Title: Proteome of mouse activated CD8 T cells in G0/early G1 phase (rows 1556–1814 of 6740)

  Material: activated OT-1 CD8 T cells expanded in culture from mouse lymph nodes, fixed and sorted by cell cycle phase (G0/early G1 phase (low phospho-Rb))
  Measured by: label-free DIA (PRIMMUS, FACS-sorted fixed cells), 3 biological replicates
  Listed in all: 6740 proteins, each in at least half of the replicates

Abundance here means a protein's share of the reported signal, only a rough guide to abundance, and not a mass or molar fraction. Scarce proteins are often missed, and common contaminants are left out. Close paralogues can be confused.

rank	symbol	accession	share (ppm)
1556	Rap1a	P62835	67
1557	Pdcd5	P56812	67
1558	Nmral1	Q8K2T1	67
1559	Clic4	Q9QYB1	67
1560	Jaml	Q80UL9	67
1561	Tpd52l2	Q9CYZ2	67
1562	Atad3a	Q925I1	67
1563	Carm1	Q9WVG6	67
1564	Lamtor1	Q9CQ22	67
1565	Stag2	O35638	67
1566	Surf4	Q64310	67
1567	Arglu1	Q3UL36	67
1568	Ptpn2	Q06180	67
1569	Il2rb	P16297	67
1570	Sin3a	Q60520	67
1571	Gna13	P27601	67
1572	Mcmbp	Q8R3C0	67
1573	Ubr2	Q6WKZ8	67
1574	Ndufs4	Q9CXZ1	67
1575	Ankrd17	Q99NH0	66
1576	Sacm1l	Q9EP69	66
1577	Cops3	O88543	66
1578	Faf2	Q3TDN2	66
1579	Polr2f	P61219	66
1580	Limd2	Q8BGB5	66
1581	Polr2c	P97760	66
1582	Col5a1	O88207	66
1583	Dstn	Q9R0P5	66
1584	Snx12	O70493	66
1585	Cers2	Q924Z4	66
1586	Scamp3	O35609	66
1587	Nucb1	Q02819	66
1588	Mtx1	P47802	65
1589	Plekha2	Q9ERS5	65
1590	Magt1	Q9CQY5	65
1591	Ada	P03958	65
1592	Pak1ip1	Q9DCE5	65
1593	Ripk3	Q9QZL0	65
1594	Glyr1	Q922P9	65
1595	Cobll1	Q3UMF0	65
1596	Cebpz	P53569	65
1597	Ppan	Q91YU8	65
1598	Xpo7	Q9EPK7	65
1599	Pak3	Q61036	65
1600	Stk4	Q9JI11	65
1601	Ufd1	P70362	65
1602	Man2a1	P27046	65
1603	Mob4	Q6PEB6	65
1604	Sdf2l1	Q9ESP1	64
1605	Smarce1	O54941	64
1606	Sephs1	Q8BH69	64
1607	Pom121	Q8K3Z9	64
1608	Pold1	P52431	64
1609	Pnpt1	Q8K1R3	64
1610	Hpf1	Q8CFE2	64
1611	Lrrk1	Q3UHC2	64
1612	Agps	Q8C0I1	64
1613	Rbm15	Q0VBL3	64
1614	Snupn	Q80W37	64
1615	Nup107	Q8BH74	64
1616	Cd44	P15379	64
1617	Sprtn	G3X912	64
1618	Wdr18	Q4VBE8	64
1619	Cd247	P24161	64
1620	Ubash3a	Q3V3E1	64
1621	Nop14	Q8R3N1	64
1622	Ctnnbl1	Q9CWL8	64
1623	Eml2	Q7TNG5	64
1624	Utp3	Q9JI13	64
1625	Degs1	O09005	63
1626	Klhdc4	Q921I2	63
1627	Aak1	Q3UHJ0	63
1628	Apoo	Q9DCZ4	63
1629	Nol7	Q9D7Z3	63
1630	Pycr2	Q922Q4	63
1631	Max	P28574	63
1632	Cpne3	Q8BT60	63
1633	Ncbp2	Q9CQ49	63
1634	Pbdc1	Q9D0B6	63
1635	Ik	Q9Z1M8	63
1636	Pam16	Q9CQV1	63
1637	Coro7	Q9D2V7	63
1638	Ilk	O55222	63
1639	Mtpn	P62774	63
1640	Qki	Q9QYS9	63
1641	Stxbp5	Q8K400	63
1642	Idh2	P54071	63
1643	Mphosph10	Q810V0	63
1644	Lgals3bp	Q07797	63
1645	Nkap	Q9D0F4	63
1646	Akap8	Q9DBR0	63
1647	Hip1r	Q9JKY5	63
1648	Trappc3	O55013	63
1649	Dnaja3	Q99M87	63
1650	Apmap	Q9D7N9	62
1651	Wdr5	P61965	62
1652	Rab21	P35282	62
1653	Dpm1	O70152	62
1654	Psmg1	Q9JK23	62
1655	Xpo5	Q924C1	62
1656	Rps19bp1	Q8C6B9	62
1657	Pura	P42669	62
1658	Nup155	Q99P88	62
1659	Xrcc6	P23475	62
1660	Ndufa6	Q9CQZ5	62
1661	Gmppb	Q8BTZ7	62
1662	Rnaseh2a	Q9CWY8	62
1663	Sap30bp	Q02614	62
1664	Mob2	Q8VI63	62
1665	Llph	Q9D945	62
1666	Cdk9	Q99J95	62
1667	Luc7l	Q9CYI4	61
1668	Phf2	Q9WTU0	61
1669	Il2rg	P34902	61
1670	G3bp2	P97379	61
1671	Nosip	Q9D6T0	61
1672	Gbp2	Q9Z0E6	61
1673	Chchd2	Q9D1L0	61
1674	Rap2c	Q8BU31	61
1675	Larp4b	Q6A0A2	61
1676	Ubr5	Q80TP3	61
1677	Ndufa10	Q99LC3	61
1678	Thoc1	Q8R3N6	61
1679	Ppp1cb	P62141	61
1680	Ccdc124	Q9D8X2	61
1681	Git2	Q9JLQ2	61
1682	Stk39	Q9Z1W9	61
1683	Noc3l	Q8VI84	61
1684	Exosc9	Q9JHI7	61
1685	Lsm4	Q9QXA5	61
1686	Tmem109	Q3UBX0	60
1687	Ppil1	Q9D0W5	60
1688	Huwe1	Q7TMY8	60
1689	Chtop	Q9CY57	60
1690	Dtymk	P97930	60
1691	Tsr1	Q5SWD9	60
1692	Myo1b	P46735	60
1693	Aaas	P58742	60
1694	Nploc4	P60670	60
1695	Ube3a	O08759	60
1696	Rin3	P59729	60
1697	Eps15	P42567	60
1698	Atl3	Q91YH5	60
1699	Frg1	P97376	60
1700	Atp6v1e1	P50518	60
1701	Fyn	P39688	60
1702	Atp6v1f	Q9D1K2	60
1703	Dhrs4	Q99LB2	60
1704	Pola1	P33609	60
1705	Lipa	Q9Z0M5	60
1706	Hspa1l	P16627	60
1707	Cdc73	Q8JZM7	60
1708	Dync1i2	O88487	59
1709	Ubl4a	P21126	59
1710	Crnkl1	P63154	59
1711	Ccdc12	Q8R344	59
1712	Gsk3b	Q9WV60	59
1713	Aatf	Q9JKX4	59
1714	Gnpda1	O88958	59
1715	Ssr3	Q9DCF9	59
1716	Cpox	P36552	59
1717	Mbnl3	Q8R003	59
1718	Timm44	O35857	59
1719	Baz2a	Q91YE5	59
1720	Arfgap2	Q99K28	59
1721	Cd27	P41272	59
1722	Eloc	P83940	59
1723	Fads2	Q9Z0R9	59
1724	Hmox2	O70252	59
1725	Ddx20	Q9JJY4	59
1726	Acad9	Q8JZN5	59
1727	Adnp	Q9Z103	59
1728	Psmg2	Q9EST4	59
1729	Ipo4	Q8VI75	59
1730	Slc16a3	P57787	59
1731	Elp3	Q9CZX0	59
1732	Mrpl24	Q9CQ06	59
1733	Ifngr1	P15261	59
1734	Ndufb3	Q9CQZ6	59
1735	Smarcc2	Q6PDG5	59
1736	Samm50	Q8BGH2	59
1737	Tomm22	Q9CPQ3	58
1738	Kif15	Q6P9L6	58
1739	Cstf1	Q99LC2	58
1740	Nob1	Q8BW10	58
1741	Serpinb6	Q60854	58
1742	Rab4b	Q91ZR1	58
1743	Ndufv1	Q91YT0	58
1744	Mrps16	Q9CPX7	58
1745	Niban2	Q8R1F1	58
1746	Rbm28	Q8CGC6	58
1747	Kif2a	P28740	58
1748	Xrcc5	P27641	58
1749	Usp9x	P70398	58
1750	Akr1e2	Q9DCT1	58
1751	Polr2e	Q80UW8	58
1752	Hsd11b1	P50172	58
1753	Prrc2a	Q7TSC1	58
1754	Las1l	A2BE28	58
1755	Cmas	Q99KK2	58
1756	Naa10	Q9QY36	57
1757	Hmbs	P22907	57
1758	Mrpl45	Q9D0Q7	57
1759	Cryzl1	Q921W4	57
1760	Rbpj	P31266	57
1761	Tomm70	Q9CZW5	57
1762	Cd2bp2	Q9CWK3	57
1763	Nup35	Q8R4R6	57
1764	Dnajb6	O54946	57
1765	Tmem30a	Q8VEK0	57
1766	Zfr	O88532	57
1767	Prpsap1	Q9D0M1	57
1768	Snx6	Q6P8X1	57
1769	Ahcyl1	Q80SW1	57
1770	Ppp2r1b	Q7TNP2	57
1771	Nrdc	Q8BHG1	57
1772	Gtf2b	P62915	57
1773	Lsm2	O35900	57
1774	Nol11	Q8BJW5	57
1775	Camk2g	Q923T9	57
1776	Isy1	Q69ZQ2	57
1777	Acadvl	P50544	57
1778	Coro2a	Q8C0P5	57
1779	Mapkapk3	Q3UMW7	57
1780	Wrnip1	Q91XU0	57
1781	Ppp4c	P97470	57
1782	Vti1b	O88384	56
1783	Ndufb4	Q9CQC7	56
1784	Grwd1	Q810D6	56
1785	Abracl	Q4KML4	56
1786	Ppp6r3	Q922D4	56
1787	Exosc10	P56960	56
1788	Drap1	Q9D6N5	56
1789	Dnajb1	Q9QYJ3	56
1790	Ebp	P70245	56
1791	Ablim1	Q8K4G5	56
1792	Slc29a1	Q9JIM1	56
1793	Amdhd2	Q8JZV7	56
1794	Dus3l	Q91XI1	56
1795	Akna	Q80VW7	56
1796	Txndc9	Q9CQ79	56
1797	Purb	O35295	56
1798	Ndufb5	Q9CQH3	56
1799	Picalm	Q7M6Y3	56
1800	Mms19	Q9D071	56
1801	Glod4	Q9CPV4	56
1802	Tma7	Q8K003	56
1803	Rala	P63321	56
1804	Dr1	Q91WV0	56
1805	Crkl	P47941	56
1806	Ppp3ca	P63328	56
1807	Myo1f	P70248	56
1808	Noc4l	Q8BHY2	56
1809	Gapvd1	Q6PAR5	56
1810	Txlna	Q6PAM1	56
1811	Mlkl	Q9D2Y4	56
1812	Map1lc3b	Q9CQV6	56
1813	Ero1a	Q8R180	56
1814	Letm1	Q9Z2I0	56